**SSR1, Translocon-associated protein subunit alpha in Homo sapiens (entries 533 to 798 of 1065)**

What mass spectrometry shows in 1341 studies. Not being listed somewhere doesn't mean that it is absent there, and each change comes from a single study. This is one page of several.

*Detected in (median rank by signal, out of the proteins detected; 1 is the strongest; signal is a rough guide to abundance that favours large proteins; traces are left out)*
  neuroblastoma cells: #1100 of 2300 (2 studies, 210 to 1900)
  placental villi (Homo sapiens with Zika virus): #1200 of 3200 (1 study)
  gastric tumor tissue immune cells: #890 of 1600 (1 study)
  platelets: #1300 of 3500 (4 studies, 1100 to 2300)
  LS1034 cells: #2000 of 7900 (1 study)
  ascending colon: #1000 of 2300 (1 study)
  Huh7 cells (Homo sapiens with MERS coronavirus): #1800 of 6900 (1 study)
  myoblasts: #1300 of 3400 (1 study)
  Purkinje cells: #1300 of 3400 (1 study)
  prostate: #1100 of 2500 (3 studies, 320 to 1300)
  2102Ep cells: #1300 of 3200 (1 study)
  SF188 cells: #1200 of 2800 (1 study)
  colon submucosa/wall: #1200 of 3000 (1 study)
  WPMY-1 cells: #1200 of 3100 (1 study)
  pancreatic tumor stroma: #980 of 1900 (1 study)
  HPAF-II cells: #1400 of 3800 (2 studies, 1000 to 1700)
  double-positive cells: #1700 of 5800 (1 study)
  SK-N-SH cells (Homo sapiens with Severe acute respiratory syndrome coronavirus 2): #1500 of 4600 (1 study)
  THP-1 cells (Homo sapiens with Semliki Forest virus): #1600 of 4900 (1 study)
  LN-18 cells: #1100 of 2300 (1 study)
  HUVEC-CS cells: #1700 of 5900 (1 study)
  iPSC-derived myoblasts: #1700 of 5700 (1 study)
  bronchial epithelial cells: #1500 of 4600 (2 studies, 820 to 2300)
  induced regulatory T cells: #1300 of 3500 (1 study)
  gingiva: #870 of 1400 (1 study)
  CD4+CCR6+ T cells: #1600 of 5000 (1 study)
  paraganglioma: #1400 of 3500 (1 study)
  C3A cells: #1400 of 3400 (1 study)
  fibroblasts (Homo sapiens with human cytomegalovirus): #1900 of 6600 (1 study)
  colon mucosa: #1400 of 3700 (4 studies, 1300 to 1600)
  451Lu cells: #1500 of 4000 (1 study)
  HMEC-1 cells: #1300 of 3300 (1 study)
  NCI-H1650 cells: #1400 of 3300 (1 study)
  SU-DIPGXIII cells: #1200 of 2600 (1 study)
  MDA-MB-468 cells: #1800 of 5600 (5 studies, 930 to 2100)
  IMR-32 cells: #1300 of 3200 (1 study)
  placental villi: #1300 of 3200 (1 study)
  RS4;11 cells: #1800 of 5800 (1 study)
  macrophages: #1400 of 3600 (2 studies, 1100 to 1700)
  hTERT RPE-1 cells: #2000 of 7100 (3 studies, 450 to 2100)
  B cells: #1300 of 2900 (3 studies, 350 to 4500)
  neurons: #1800 of 5800 (1 study)
  RMG-1 cells: #1200 of 2500 (1 study)
  thyroid: #1000 of 1900 (1 study)
  cultured breast cell line: #2000 of 6900 (1 study)
  BPH1 cells: #970 of 1600 (1 study)
  KBM-7 cells: #2100 of 7500 (1 study)
  SCC13 cells: #1600 of 4400 (1 study)
  VL-17A cells: #1900 of 6100 (1 study)
  U1 cells (Homo sapiens with Human immunodeficiency virus 1): #2000 of 6400 (1 study)
  iPS cells: #1500 of 3800 (4 studies, 690 to 2000)
  SW48 cells: #1400 of 3400 (1 study)
  hepatocyte-like cells: #1400 of 3300 (1 study)
  Caco-2 cells (Homo sapiens with Severe acute respiratory syndrome coronavirus 2): #1800 of 5100 (4 studies, 1200 to 2500)
  meningioma: #1100 of 2100 (1 study)
  high-grade glioma: #1500 of 3500 (2 studies, 1200 to 1700)
  cortical plate: #1300 of 2600 (1 study)
  melanoma tumor: #1300 of 2700 (1 study)
  bone marrow stromal stem cells: #1500 of 3700 (1 study)
  valve interstitial cells: #2200 of 7600 (1 study)
  blood platelets: #1400 of 3200 (3 studies, 1100 to 1800)
  293T cells: #1800 of 5400 (2 studies, 1300 to 2400)
  MCF7 and T47D cells: #2200 of 7400 (1 study)
  temporal cortex: #1700 of 4800 (2 studies, 1700 to 1800)
  anterior lens capsule: #1900 of 5500 (1 study)
  1BR3-hTERT cells: #2200 of 7400 (1 study)
  HK-2 cells (Homo sapiens with Severe acute respiratory syndrome coronavirus 2): #1700 of 4300 (1 study)
  iPSC-derived neural cells: #2300 of 8300 (1 study)
  embryoid bodies: #1800 of 4700 (1 study)
  imBMEP-A cells: #1500 of 3500 (1 study)
  hematopoietic stem cells: #1500 of 3500 (1 study)
  MRC-5 cells: #1300 of 2400 (2 studies, 770 to 1800)
  A549 cells (Homo sapiens with Human adenovirus C serotype 5): #1900 of 5600 (1 study)
  C1R cells: #1200 of 2200 (1 study)
  epithelium overlying fibroblastic foci: #1300 of 2500 (1 study)
  TEX cells: #2100 of 6800 (1 study)
  cerebral cortex: #1900 of 5600 (3 studies, 1400 to 3100)
  choroid plexus organoids: #2100 of 6300 (1 study)
  heart: #1500 of 3500 (4 studies, 1200 to 1900)
  meibomian gland carcinoma cells: #1600 of 3800 (1 study)
  OCI-AML3 cells: #1700 of 4300 (3 studies, 1200 to 2100)
  UPMM3 cells: #1500 of 3200 (1 study)
  JeKo-1 cells: #2000 of 5500 (1 study)
  fibroblasts (Homo sapiens with Human betaherpesvirus 5): #2200 of 6900 (1 study)
  circulating osteoprogenitor cells: #1400 of 2900 (1 study)
  brain: #1900 of 4900 (4 studies, 950 to 3000)
  organotypic epidermis: #2200 of 6700 (1 study)
  honeycomb cyst airway: #1600 of 3500 (1 study)
  HEK293T cells (Homo sapiens with Severe acute respiratory syndrome coronavirus 2): #1900 of 5200 (1 study)
  GAMG cells: #2200 of 7000 (2 studies, 1400 to 3100)
  pericytes (Homo sapiens with Severe acute respiratory syndrome coronavirus 2): #2200 of 6500 (1 study)
  UPMD2 cells: #1500 of 3200 (1 study)
  hepatic progenitor cells: #1600 of 3400 (1 study)
  OE33 cells: #2000 of 5500 (1 study)
  iris: #1400 of 2800 (1 study)
  small airway: #1400 of 2600 (1 study)
  iPSC-derived cortical neurons: #2000 of 5500 (2 studies, 1200 to 2800)
  air-liquid interface bronchial epithelial cultures (Homo sapiens with Rhinovirus C): #1200 of 1900 (1 study)
  H1688 cells: #1300 of 2200 (1 study)
  left ventricle myocardium: #1500 of 2800 (1 study)
  UPMM2 cells: #1500 of 3000 (1 study)
  HPDE cells: #1400 of 2500 (1 study)
  293T cells (Homo sapiens with Severe acute respiratory syndrome coronavirus 2): #2400 of 7600 (1 study)
  Expi293F cells: #1600 of 3400 (1 study)
  cortical neurons: #1300 of 2200 (1 study)
  Hep3B2.1-7 cells: #2300 of 6600 (1 study)
  Capan-2 cells: #1700 of 3600 (2 studies, 1500 to 1800)
  B-ALL cells: #1200 of 1800 (1 study)
  HPB-ALL cells: #1600 of 3200 (1 study)
  RKO cells: #2000 of 5100 (8 studies, middle half 1300 to 2900)
  nasal epithelium ALI culture (Homo sapiens with Severe acute respiratory syndrome coronavirus 2): #1900 of 4300 (1 study)
  pluripotent stem cell-derived neurons: #1800 of 4100 (1 study)
  pleura: #2100 of 5500 (1 study)
  RH36 cells: #1900 of 4300 (1 study)
  BT-474 cells: #2500 of 7700 (2 studies, 1300 to 3700)
  acute myeloid leukemia cells: #1900 of 4300 (1 study)
  left ventricle: #2100 of 5300 (4 studies, 1400 to 2800)
  SK-N-BE(2) cells (Homo sapiens with Human alphaherpesvirus 3): #2200 of 5600 (1 study)
  nasal epithelium ALI culture: #1900 of 4300 (1 study)
  neutrophils: #1600 of 3000 (4 studies, 950 to 2100)
  CD3+ T cells: #1600 of 3100 (1 study)
  Patu-T cells: #1500 of 2800 (1 study)
  PL45 cells: #1500 of 2500 (1 study)
  iPSC-derived cardioids: #2000 of 4600 (1 study)
  MDA-MB-435 cells: #1300 of 2000 (1 study)
  dental pulp stem cells: #1900 of 4400 (1 study)
  iPSC-derived neuronal cells: #2600 of 7600 (1 study)
  SK-N-SH cells (Homo sapiens with West Nile virus): #1700 of 3200 (1 study)
  heart left ventricle: #2400 of 6800 (2 studies, 2300 to 2600)
  P12-ICHIKAWA cells: #1700 of 3300 (1 study)
  femoral artery: #1800 of 3600 (1 study)
  NCI-H1568 cells: #2500 of 7200 (1 study)
  HFFF-TERT fibroblasts (Homo sapiens with Vaccinia virus): #2500 of 6900 (2 studies, 1800 to 3200)
  SiHa cells (Homo sapiens with Human papillomavirus type 16): #1900 of 3900 (1 study)
  skeletal muscle: #1900 of 4200 (5 studies, 910 to 3200)
  NT2-D1 cells: #2100 of 4800 (1 study)
  bronchial epithelial cells (Homo sapiens with Severe acute respiratory syndrome coronavirus 2): #2200 of 5400 (1 study)
  pericytes (Homo sapiens with Human immunodeficiency virus 1 with Severe acute respiratory syndrome coronavirus 2): #2400 of 6500 (1 study)
  Hs 766T cells: #1500 of 2400 (2 studies, 1400 to 1600)
  bronchial epithelial cells (Homo sapiens with Severe acute respiratory syndrome-related coronavirus): #2200 of 5400 (1 study)
  SUIT-2 cells: #1500 of 2500 (1 study)
  pancreatic cancer cell lines: #1800 of 3500 (1 study)
  Flp-In 293 cells: #2700 of 7700 (1 study)
  MOLT-16 cells: #1800 of 3400 (1 study)
  HCCLM3 cells: #2400 of 5800 (1 study)
  HCA2 fibroblasts: #1400 of 2000 (1 study)
  SK-N-SH cells: #1800 of 3300 (1 study)
  SK-N-SH cells (Homo sapiens with Japanese encephalitis virus): #1700 of 3200 (1 study)
  BT40 cells: #2100 of 4600 (1 study)
  retinal pigment epithelium: #2600 of 7100 (1 study)
  NALM-6 cells: #2800 of 8100 (1 study)
  tonsil: #1900 of 3600 (2 studies, 1400 to 2400)
  myospheres: #1600 of 2500 (1 study)
  regulatory T cells: #1700 of 3100 (1 study)
  SUP-T1 cells: #1600 of 2700 (2 studies, 1500 to 1800)
  HLE-B3 cells: #2100 of 4600 (1 study)
  epithelial cells: #1700 of 2900 (1 study)
  peripheral blood leukocytes: #2000 of 4100 (1 study)
  osteoblasts: #2700 of 7100 (1 study)
  HFFF2 cells (Homo sapiens with Human betaherpesvirus 5): #2600 of 6800 (1 study)
  HFFF2 cells: #2600 of 6700 (1 study)
  PEER cells: #1900 of 3400 (1 study)
  2-cell embryo: #2500 of 6100 (1 study)
  HFFF-TERT fibroblasts: #2600 of 6900 (2 studies, 1900 to 3400)
  nasal mucosa: #2000 of 4000 (1 study)
  umbilical cord blood: #1500 of 2200 (1 study)
  lymphoblastoid cells: #1900 of 3600 (2 studies, 1300 to 2600)
  HPAC cells: #1600 of 2400 (3 studies, 1300 to 1800)
  testis: #2500 of 5700 (1 study)
  white matter: #2700 of 6900 (1 study)
  cortical organoids: #2300 of 4900 (4 studies, 1700 to 2700)
  substantia nigra: #2300 of 5000 (2 studies, 1700 to 3000)
  memory T cells: #2500 of 5500 (1 study)
  kidney cortex: #2300 of 4600 (2 studies, 640 to 4000)
  conventional CD4+ T cells: #1900 of 3000 (1 study)
  PC-3 and PC-3M cells: #1800 of 2600 (1 study)
  brainstem: #2200 of 4000 (1 study)
  thymus: #1900 of 3100 (1 study)
  blastocyst: #2700 of 5800 (1 study)
  MOLT-4 cells: #2600 of 5600 (2 studies, 1900 to 3300)
  pericytes: #2900 of 6500 (1 study)
  HFF cells infected with parasites (Toxoplasma gondii with Homo sapiens): #2300 of 4000 (1 study)
  lung microvascular endothelial cells: #2400 of 4600 (1 study)
  Burkitt lymphoma tumor: #2500 of 4900 (1 study)
  1321N1 cells: #3700 of 11000 (1 study)
  kidney tubulointerstitium: #3000 of 6800 (1 study)
  luminal progenitor cells: #2800 of 5800 (1 study)
  osteosarcoma cells: #3100 of 7100 (1 study)
  OCI-Ly1 cells: #3200 of 7900 (1 study)
  hippocampal graft (Homo sapiens with Mus musculus): #3200 of 7600 (1 study)
  SNU-423 cells: #3000 of 6600 (1 study)
  myocardium: #1900 of 2800 (1 study)
  soleus muscle: #2200 of 3600 (1 study)
  urothelial tumoroids: #2300 of 3800 (1 study)
  MDA-MB-231-LM2 cells: #2800 of 5600 (1 study)
  brainstem organoids: #2000 of 3000 (1 study)
  colon cancer cells: #2900 of 6100 (1 study)
  urothelial tumor cells: #2300 of 3700 (1 study)
  H1792 cells: #2000 of 2900 (1 study)
  QBI-293 cells: #3100 of 7000 (1 study)
  cancer cell lines: #3100 of 6900 (2 studies, 1300 to 4900)
  C-28/I2 cells: #2300 of 3800 (1 study)
  low-grade serous ovarian carcinoma cell lines: #2800 of 5500 (1 study)
  A431/CCKBR cells: #2300 of 3500 (1 study)
  midbrain organoids: #3000 of 6300 (1 study)
  renal proximal tubular epithelial cells (Homo sapiens with BK polyomavirus): #3300 of 7500 (1 study)
  renal proximal tubular epithelial cells: #3300 of 7500 (1 study)
  naive T cells: #2900 of 5400 (1 study)
  telencephalic organoids: #3000 of 5900 (1 study)
  urothelial cells: #3400 of 7500 (1 study)
  AC16 cells (Homo sapiens with Severe acute respiratory syndrome coronavirus 2): #2600 of 4400 (1 study)
  cerebellum: #2400 of 3700 (3 studies, 1700 to 2500)
  A-498 cells: #3400 of 7400 (1 study)
  SK-MEL-239 cells: #2700 of 4700 (1 study)
  right atrial appendage: #2500 of 3900 (1 study)
  BT-549 cells: #3100 of 5900 (4 studies, 280 to 4400)
  giant cell tumor of bone cells: #3400 of 7000 (1 study)
  lymphoma cell lines: #3900 of 9100 (1 study)
  urothelial cells (Homo sapiens with BK polyomavirus): #3500 of 7500 (1 study)
  germinal vesicle oocytes: #3200 of 6000 (1 study)
  occipital cortex: #2500 of 3800 (1 study)
  fibroblasts (Homo sapiens with Murine respirovirus): #3500 of 7300 (1 study)
  endothelial cells: #2700 of 4300 (1 study)
  tumor: #3300 of 6200 (1 study)
  D283 Med cells: #4200 of 9600 (1 study)
  ovarian clear cell carcinoma cells: #3400 of 6100 (1 study)
  kidney tubules: #3100 of 5000 (1 study)
  hippocampus: #3100 of 4800 (1 study)
  cervical squamous cell carcinoma cells: #3600 of 6300 (1 study)
  pancreatic neuroendocrine neoplasm: #3900 of 7000 (1 study)
  RC-K8 cells: #4200 of 7800 (1 study)
  prefrontal cortex: #4500 of 8500 (1 study)
  GSC456 glioblastoma stem cells: #4100 of 7000 (1 study)
  THP-1 macrophages (Homo sapiens with Vaccinia virus): #4200 of 7200 (1 study)
  Mast97 cells: #6100 of 8700 (1 study)

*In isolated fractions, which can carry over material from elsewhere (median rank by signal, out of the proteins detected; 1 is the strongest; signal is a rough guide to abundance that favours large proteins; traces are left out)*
  IMR-90 cells, insoluble fraction: #80 of 7300 (1 study)
  glioblastoma cells, mitochondria-associated membranes: #85 of 7500 (1 study)
  CD138+ myeloma plasma cells, cell surface: #18 of 330 (1 study)
  MM.1S cells, cell surface: #71 of 2900 (1 study)
  lung adenocarcinoma cell lines, membranes: #96 of 2200 (1 study)
  lung, extracellular vesicles: #110 of 1800 (1 study)
  A549 cells, early endosomes (Homo sapiens with Influenza A virus): #240 of 7400 (1 study)
  A549 cells, late endosomes (Homo sapiens with Influenza A virus): #270 of 7200 (1 study)
  HEK293T cells, mitochondria: #180 of 2800 (2 studies, 160 to 190)
  HepG2 cells, mitochondria: #140 of 1700 (1 study)
  myeloma cell lines, cell surface: #110 of 850 (1 study)
  HEK293T cells, REEP5-positive ER membrane vesicles: #230 of 3700 (1 study)
  HEK293F cells, microsomes: #240 of 3500 (1 study)
  DOK cells, migrasomes: #190 of 2300 (1 study)
  myeloma plasma cells, cell surface: #180 of 2000 (1 study)
  K562 cells, mitochondria insoluble fraction: #220 of 2700 (1 study)
  K562 cells, lysosomes: #260 of 3700 (1 study)
  RPMI 8226 cells, cell surface: #240 of 2900 (2 studies, 82 to 390)
  iPSC-derived cardiac fibroblast matrix, decellularized extracellular matrix: #340 of 5700 (1 study)
  trophectoderm stem cells, nanovesicles: #210 of 2100 (1 study)
  umbilical vein endothelial cells, mitochondria: #250 of 2900 (1 study)
  fibroblasts, mitochondria-enriched membranes: #260 of 3100 (1 study)
  SH-SY5Y cells, cell surface: #220 of 2300 (1 study)
  rhabdomyosarcoma cells, membranes: #330 of 4500 (1 study)
  dermal fibroblasts, extracellular matrix: #190 of 1400 (1 study)
  BLaER1 cells, chromatin: #380 of 4800 (1 study)
  BEAS-2B cells, cytoplasm: #340 of 3800 (1 study)
  MRC-5 cells, membranes: #290 of 2800 (1 study)
  BEAS-2B cells, nucleus: #340 of 3600 (1 study)
  myoblasts, membranes: #320 of 3000 (1 study)
  SH-SY5Y cells, extracellular neuromelanin-like granules: #260 of 1900 (1 study)